Protein content of microdissected glomeruli in control human kidney tissue [1-233 of 1865]

Control human kidney tissue, fixed in formalin and embedded in paraffin, was laser-microdissected to collect glomeruli for proteomics. These samples are the baseline for comparisons with dense deposit disease, a complement-mediated glomerular disease. Glomeruli consist of capillary loops lined by endothelium, a basement membrane, podocytes and mesangium.

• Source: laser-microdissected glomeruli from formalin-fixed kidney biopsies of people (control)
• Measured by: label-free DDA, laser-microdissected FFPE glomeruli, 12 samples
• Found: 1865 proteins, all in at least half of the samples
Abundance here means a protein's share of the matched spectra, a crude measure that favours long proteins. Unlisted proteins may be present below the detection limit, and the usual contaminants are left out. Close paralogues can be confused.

• ACTN4 – Alpha-actinin-4; 1.8%
• ACTB – Actin, cytoplasmic 1; 1.8%
• HSPG2 – Basement membrane-specific heparan sulfate proteoglycan core protein; 1.7%
• LAMA5 – Laminin subunit alpha-5; 1.6%
• ALB – Albumin; 1.6%
• TLN1 – Talin-1; 1.4%
• PLEC – Plectin; 1.3%
• COL6A3 – Collagen alpha-3(VI) chain; 1.2%
• AHNAK – Neuroblast differentiation-associated protein AHNAK; 1.2%
• LAMB4/LAMB2 – Laminin subunit beta-4; 1.2%
• FLNA – Filamin-A; 1.1%
• HBB – Hemoglobin subunit beta; 0.88%
• SPTBN1 – Spectrin beta chain, non-erythrocytic 1; 0.8%
• AGRN – Agrin; 0.77%
• FN1 – Fibronectin; 0.76%
• VCL – Vinculin; 0.71%
• NID1 – Nidogen-1; 0.66%
• HBZ/HBA1 – Hemoglobin subunit zeta; 0.65%
• NES – Nestin; 0.64%
• METTL18/C3 – Histidine protein methyltransferase 1 homolog; 0.61%
• CLTC – Clathrin heavy chain 1; 0.55%
• DYNC1H1 – Cytoplasmic dynein 1 heavy chain 1; 0.55%
• TUBB4B – Tubulin beta-4B chain; 0.54%
• ANXA2P2/ANXA2 – Putative annexin A2-like protein; 0.48%
• TUBA3C/TUBA3D/TUBA3E/… – Tubulin alpha-3C chain; 0.45%
• TJP1 – Tight junction protein 1; 0.43%
• IQGAP2 – Ras GTPase-activating-like protein IQGAP2; 0.42%
• FBN1 – Fibrillin-1; 0.39%
• COL6A1 – Collagen alpha-1(VI) chain; 0.38%
• MME – Neprilysin; 0.36%
• GAPDHS/GAPDH – Glyceraldehyde-3-phosphate dehydrogenase, testis-specific; 0.35%
• MYO1C – Unconventional myosin-Ic; 0.34%
• EHD3 – EH domain-containing protein 3; 0.33%
• MSN – Moesin; 0.32%
• COL4A2 – Collagen alpha-2(IV) chain; 0.31%
• HSPA1A/HSPA1B – Heat shock 70 kDa protein 1A; 0.31%
• PDLIM2 – PDZ and LIM domain protein 2; 0.3%
• ATP5F1B – ATP synthase F(1) complex subunit beta, mitochondrial; 0.29%
• C4A – Complement C4-A; 0.28%
• FLNB – Filamin-B; 0.28%
• IQGAP1/IQGAP3 – Ras GTPase-activating-like protein IQGAP1; 0.28%
• VCP – Transitional endoplasmic reticulum ATPase; 0.28%
• TF – Serotransferrin; 0.27%
• A2M/PZP – Alpha-2-macroglobulin; 0.27%
• FGA – Fibrinogen alpha chain; 0.27%
• PGK1/PGK2 – Phosphoglycerate kinase 1; 0.26%
• SYNPO – Synaptopodin; 0.26%
• PKM – Pyruvate kinase PKM; 0.26%
• TNS2 – Tensin-2; 0.25%
• COL4A1 – Collagen alpha-1(IV) chain; 0.25%
• FERMT2/FERMT1 – Fermitin family homolog 2; 0.25%
• UBA1 – Ubiquitin-like modifier-activating enzyme 1; 0.25%
• HSP90AA1/HSP90AA2P/HSP90AA5P/… – Heat shock protein HSP 90-alpha; 0.25%
• HSPA8 – Heat shock cognate 71 kDa protein; 0.25%
• HSP90B1/HSP90B2P – Endoplasmin; 0.24%
• COL4A3 – Collagen alpha-3(IV) chain; 0.24%
• COL18A1 – Collagen alpha-1(XVIII) chain; 0.24%
• DPYSL2 – Dihydropyrimidinase-related protein 2; 0.24%
• ANXA1 – Annexin A1; 0.23%
• ANXA6 – Annexin A6; 0.23%
• PPIA – Peptidyl-prolyl cis-trans isomerase A; 0.23%
• FGB – Fibrinogen beta chain; 0.23%
• TNS1 – Tensin-1; 0.23%
• COL4A4 – Collagen alpha-4(IV) chain; 0.23%
• ENO1 – Alpha-enolase; 0.23%
• ITGB1 – Integrin beta-1; 0.22%
• PRDX6 – Peroxiredoxin-6; 0.22%
• UTRN/DRP2 – Utrophin; 0.22%
• ATP5F1A – ATP synthase F(1) complex subunit alpha, mitochondrial; 0.22%
• IGHG1 – Immunoglobulin heavy constant gamma 1; 0.22%
• PDLIM5 – PDZ and LIM domain protein 5; 0.21%
• COL6A2 – Collagen alpha-2(VI) chain; 0.21%
• H4C1 – Histone H4; 0.21%
• ILK – Scaffold protein ILK; 0.21%
• EEF2 – Elongation factor 2; 0.2%
• INF2 – Inverted formin-2; 0.2%
• HNRNPK – Heterogeneous nuclear ribonucleoprotein K; 0.2%
• H2BC11/H2BC17/H2BC3/… – Histone H2B type 1-J; 0.19%
• PLS3/PLS1 – Plastin-3; 0.19%
• ACTN1 – Alpha-actinin-1; 0.19%
• TPM4 – Tropomyosin alpha-4 chain; 0.19%
• PDIA3 – Protein disulfide-isomerase A3; 0.19%
• BCAM – Basal cell adhesion molecule; 0.18%
• TINAGL1 – Tubulointerstitial nephritis antigen-like; 0.18%
• HSPA5 – Endoplasmic reticulum chaperone BiP; 0.18%
• DSP – Desmoplakin; 0.18%
• CALD1 – Caldesmon; 0.18%
• MYO1B – Unconventional myosin-Ib; 0.18%
• HSPB1 – Heat shock protein beta-1; 0.18%
• GANAB – Neutral alpha-glucosidase AB; 0.18%
• ANXA5 – Annexin A5; 0.18%
• FGG – Fibrinogen gamma chain; 0.17%
• YWHAE – 14-3-3 protein epsilon; 0.17%
• EEF1A1/EEF1A1P5 – Elongation factor 1-alpha 1; 0.17%
• HNRNPA2B1 – Heterogeneous nuclear ribonucleoproteins A2/B1; 0.17%
• TAGLN2 – Transgelin-2; 0.17%
• ATP1A1/ATP1A3/ATP4A/… – Sodium/potassium-transporting ATPase subunit alpha-1; 0.17%
• ENPEP – Glutamyl aminopeptidase; 0.17%
• CNDP2 – Cytosolic non-specific dipeptidase; 0.17%
• CAND1 – Cullin-associated NEDD8-dissociated protein 1; 0.16%
• ZNF185 – Zinc finger protein 185; 0.16%
• NHERF2 – Na(+)/H(+) exchange regulatory cofactor NHE-RF2; 0.16%
• HNRNPM – Heterogeneous nuclear ribonucleoprotein M; 0.16%
• HADHA – Trifunctional enzyme subunit alpha, mitochondrial; 0.16%
• MYL6 – Myosin light polypeptide 6; 0.16%
• CAPN2 – Calpain-2 catalytic subunit; 0.16%
• MAGI2 – Membrane-associated guanylate kinase, WW and PDZ domain-containing protein 2; 0.16%
• TPI1 – Triosephosphate isomerase; 0.16%
• TNNC2/CALM1/CALM2/… – Troponin C, skeletal muscle; 0.15%
• LPP – Lipoma-preferred partner; 0.15%
• MVP – Major vault protein; 0.15%
• GDI2 – Rab GDP dissociation inhibitor beta; 0.15%
• HSPD1 – 60 kDa heat shock protein, mitochondrial; 0.15%
• YWHAZ – 14-3-3 protein zeta/delta; 0.15%
• P4HB – Protein disulfide-isomerase; 0.15%
• TGM2/TGM4 – Protein-glutamine gamma-glutamyltransferase 2; 0.15%
• VTN – Vitronectin; 0.15%
• TNS3 – Tensin-3; 0.15%
• NPHS1 – Nephrin; 0.15%
• MAP4 – Microtubule-associated protein 4; 0.15%
• PDCD6IP – Programmed cell death 6-interacting protein; 0.14%
• LMNB2 – Lamin-B2; 0.14%
• EZR – Ezrin; 0.14%
• XRCC6 – X-ray repair cross-complementing protein 6; 0.14%
• CAPNS1 – Calpain small subunit 1; 0.14%
• UBB/UBC/RPS27A/… – Polyubiquitin-B; 0.14%
• ACTR3/ACTR3C/ACTR3B – Actin-related protein 3; 0.14%
• CALR – Calreticulin; 0.14%
• CTTN – Src substrate cortactin; 0.14%
• TNC – Tenascin; 0.13%
• HSP90AB1/HSP90AB3P – Heat shock protein HSP 90-beta; 0.13%
• CAP1 – Adenylyl cyclase-associated protein 1; 0.13%
• PEBP1 – Phosphatidylethanolamine-binding protein 1; 0.13%
• NPNT – Nephronectin; 0.13%
• MYL12B – Myosin regulatory light chain 12B; 0.13%
• CTSD – Cathepsin D; 0.13%
• ALDOA – Fructose-bisphosphate aldolase A; 0.13%
• TUBB8B/TUBB – Tubulin beta 8B; 0.13%
• ARPC2 – Actin-related protein 2/3 complex subunit 2; 0.13%
• TKT – Transketolase; 0.13%
• FBLN1 – Fibulin-1; 0.13%
• ITGAV – Integrin alpha-V; 0.13%
• RNH1 – Ribonuclease inhibitor; 0.13%
• MYO1D – Unconventional myosin-Id; 0.13%
• LMO7 – LIM domain only protein 7; 0.12%
• NPHS2 – Podocin; 0.12%
• WDR1 – WD repeat-containing protein 1; 0.12%
• GLUD1/GLUD2 – Glutamate dehydrogenase 1, mitochondrial; 0.12%
• DHX9 – ATP-dependent RNA helicase A; 0.12%
• SEPTIN7/SEPTIN14 – Septin-7; 0.12%
• PARK7 – Parkinson disease protein 7; 0.12%
• CLU – Clusterin; 0.12%
• PTBP1 – Polypyrimidine tract-binding protein 1; 0.12%
• HNRNPU – Heterogeneous nuclear ribonucleoprotein U; 0.12%
• CFH – Complement factor H; 0.12%
• FSCN1 – Fascin; 0.12%
• TGFBI – Transforming growth factor-beta-induced protein ig-h3; 0.12%
• ASS1 – Argininosuccinate synthase; 0.12%
• APOA1 – Apolipoprotein A-I; 0.12%
• ACO2 – Aconitate hydratase, mitochondrial; 0.12%
• AP2A1 – AP-2 complex subunit alpha-1; 0.12%
• RSU1 – Ras suppressor protein 1; 0.12%
• PARVA – Alpha-parvin; 0.12%
• GPI/SIX5 – Glucose-6-phosphate isomerase; 0.12%
• LGALS1 – Galectin-1; 0.12%
• CSRP1 – Cysteine and glycine-rich protein 1; 0.12%
• PGAM2/PGAM1 – Phosphoglycerate mutase 2; 0.12%
• TAGLN – Transgelin; 0.12%
• LDHA/LDHC/LDHAL6A – L-lactate dehydrogenase A chain; 0.12%
• ITGA3 – Integrin alpha-3; 0.12%
• IGHM – Immunoglobulin heavy constant mu; 0.12%
• PFN1 – Profilin-1; 0.12%
• IGHA1 – Immunoglobulin heavy constant alpha 1; 0.11%
• DPYSL3 – Dihydropyrimidinase-related protein 3; 0.11%
• GSTP1 – Glutathione S-transferase P; 0.11%
• PPP2R1A/PPP2R1B – Serine/threonine-protein phosphatase 2A 65 kDa regulatory subunit A alpha isoform; 0.11%
• CKAP4 – Cytoskeleton-associated protein 4; 0.11%
• CAPZB – F-actin-capping protein subunit beta; 0.11%
• LDHB – L-lactate dehydrogenase B chain; 0.11%
• AP2B1 – AP-2 complex subunit beta; 0.11%
• HNRNPA1L3/HNRNPA1/HNRNPA1L2 – Heterogeneous nuclear ribonucleoprotein A1-like 3; 0.11%
• NID2 – Nidogen-2; 0.11%
• PRDX2 – Peroxiredoxin-2; 0.11%
• MDH2 – Malate dehydrogenase, mitochondrial; 0.11%
• SEPTIN2 – Septin-2; 0.11%
• RDX/SPECC1L – Radixin; 0.11%
• APOA4 – Apolipoprotein A-IV; 0.11%
• HSPA12A – Heat shock 70 kDa protein 12A; 0.11%
• DYSF – Dysferlin; 0.11%
• MYPN/PALLD – Myopalladin; 0.11%
• ESYT1 – Extended synaptotagmin-1; 0.11%
• SFPQ – Splicing factor, proline- and glutamine-rich; 0.11%
• CFL1 – Cofilin-1; 0.1%
• PRDX1 – Peroxiredoxin-1; 0.1%
• CYFIP1 – Cytoplasmic FMR1-interacting protein 1; 0.1%
• MYO1E – Unconventional myosin-Ie; 0.1%
• NEBL – Nebulette; 0.1%
• RAP1BL/RAP1B – Ras-related protein Rap-1b-like protein; 0.1%
• CLIC6/CLIC5 – Chloride intracellular channel protein 6; 0.1%
• RRAS – Ras-related protein R-Ras; 0.1%
• HBD – Hemoglobin subunit delta; 0.1%
• ALDH2 – Aldehyde dehydrogenase, mitochondrial; 0.1%
• AMBP – Protein AMBP; 0.1%
• MYLK – Myosin light chain kinase, smooth muscle; 0.1%
• ALDH1A1 – Aldehyde dehydrogenase 1A1; 0.1%
• KIRREL1 – Kin of IRRE-like protein 1; 0.1%
• HK1/HK3 – Hexokinase-1; 0.1%
• HNRNPA3 – Heterogeneous nuclear ribonucleoprotein A3; 0.1%
• ACY1 – Aminoacylase-1; 0.099%
• APOE – Apolipoprotein E; 0.099%
• ACTR2 – Actin-related protein 2; 0.099%
• FHL2 – Four and a half LIM domains protein 2; 0.098%
• CAT – Catalase; 0.098%
• P0DOX7 – Immunoglobulin kappa light chain; 0.097%
• EMILIN1 – EMILIN-1; 0.097%
• HP – Haptoglobin; 0.096%
• DDX17 – Probable ATP-dependent RNA helicase DDX17; 0.096%
• AKR1A1 – Aldo-keto reductase family 1 member A1; 0.096%
• GNAT3/GNAI2/GNAT1 – Guanine nucleotide-binding protein G(t) subunit alpha-3; 0.096%
• MACROH2A1 – Core histone macro-H2A.1; 0.096%
• NCL – Nucleolin; 0.095%
• ARHGAP1 – Rho GTPase-activating protein 1; 0.095%
• XRCC5 – X-ray repair cross-complementing protein 5; 0.095%
• HSPA9 – Stress-70 protein, mitochondrial; 0.095%
• ALDOB – Fructose-bisphosphate aldolase B; 0.095%
• ZYX – Zyxin; 0.095%
• RPN1 – Dolichyl-diphosphooligosaccharide--protein glycosyltransferase subunit 1; 0.095%
• CANX – Calnexin; 0.094%
• SEPTIN6/SEPTIN11 – Septin-6; 0.094%
• SELENBP1 – Methanethiol oxidase; 0.093%
• PRKDC – DNA-dependent protein kinase catalytic subunit; 0.093%
• JUP – Junction plakoglobin; 0.092%
• CRB2 – Protein crumbs homolog 2; 0.092%

Podocyte proteins such as α-actinin-4, synaptopodin, neprilysin and nestin appear near the top next to basement membrane components like perlecan, laminin α5, agrin and nidogen-1. Hemoglobin, albumin and fibrinogen come from blood within the glomerular capillaries.